Title: Lipids of cultured human white adipose tissue, negative-mode LC-MS

Pieces of human white adipose tissue were kept in culture as untreated controls in a study of rosiglitazone, a PPARγ agonist that can push white fat cells toward a 'brite' phenotype with more oxidative capacity. Lipids were extracted and profiled by reversed-phase liquid chromatography and mass spectrometry in negative ion mode. This mode detects free fatty acids and anionic or polar phospholipids well, but not the triglycerides that make up most of the fat stored in adipocytes.

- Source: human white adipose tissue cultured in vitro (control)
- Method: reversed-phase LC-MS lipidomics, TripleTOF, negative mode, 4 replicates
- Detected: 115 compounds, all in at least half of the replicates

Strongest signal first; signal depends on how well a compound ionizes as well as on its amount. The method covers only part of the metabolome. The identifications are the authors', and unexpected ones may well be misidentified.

- FA 18:1
- FA 18:2
- PI 38:4
- FA 20:1
- Arachidonic acid
- FA 20:0
- PC 34:1
- PC 34:2
- FA 20:2
- PC 36:2
- PE P-36:3
- PE P-34:2
- FA 22:0
- PE 38:4
- PC 36:3
- PE 34:2
- PE 36:1
- PS 36:1
- PG 34:1
- PE 36:3
- PC 32:1
- PC 32:0
- FA 24:0
- PS 36:2
- PI 36:2
- FA 24:1
- PE 34:1
- PC 36:1
- PC 36:4
- PE P-40:5
- FA 22:1
- PC 34:3
- PS 34:1
- PE 34:3
- PC 38:4
- PC 32:2
- PC 38:5
- PG 36:0
- PG 36:2
- PE 38:3
- PE 36:5
- FA 24:2
- PC 33:2
- PS 34:2
- PS 38:4
- PC 33:1
- PC 30:0
- PC 38:3
- FA 22:2
- PI 38:5
- PG 36:1
- PE 40:6
- PE 40:7
- PC 36:5
- PC 35:2
- PS 38:3
- PI 34:1
- PE P-38:2
- FA 22:3
- PE 40:5
- PI 36:4
- LPE 20:4
- PS 36:3
- PC 40:8
- LPE 18:2
- PG 36:3
- PE P-36:2
- PE P-34:3
- LPE 18:1
- CL 78:3
- PS 40:5
- PC 30:1
- PI 36:3
- PS 40:6
- PS 32:1
- PC 38:2
- PC 31:0
- PC 35:3
- LPE 18:0
- PS 40:4
- PI 34:2
- PC 35:1
- PI 40:5
- PE 36:2
- PG 38:3
- PE P-38:1
- PE 35:2
- PE 32:2
- PC 40:5
- PC 28:0
- PC 37:4
- PS 38:5
- PE 37:4
- PG 40:5
- PG 34:2
- PS 36:4
- PE 38:1
- PS 40:2
- PE 40:2
- PC 40:4
- PA 34:2
- PE P-33:1
- PE 35:1
- PG 38:4
- FA 24:3
- PE 40:1
- PS 38:6
- PE 30:0
- PI 32:1
- PC 40:7
- PG 33:0
- PE 35:4
- PC 38:7
- PG 32:1
- LPE 22:5

Free oleic and linoleic acids are among the strongest signals, and they may partly come from lipolysis of stored triglyceride during culture or extraction. Among phospholipids, PI 38:4, most likely carrying stearate and arachidonate, and the PC species 34:1 and 34:2 stand out, alongside several ether-linked (plasmalogen) PE species.